**Felis catus ISOC1 (Isochorismatase domain-containing protein 1)**

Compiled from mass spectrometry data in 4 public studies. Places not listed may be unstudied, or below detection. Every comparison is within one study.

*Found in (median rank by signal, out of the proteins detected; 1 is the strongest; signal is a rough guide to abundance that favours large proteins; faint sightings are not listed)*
  oocytes | rank 310 of 3200 (1 study)
  renal medulla | rank 440 of 2400 (1 study)
  skeletal muscle | rank 550 of 2100 (1 study)
  renal cortex | rank 680 of 2600 (1 study)
  blood serum | rank 950 of 1600 (1 study)
  connective tissue | rank 1100 of 1800 (1 study)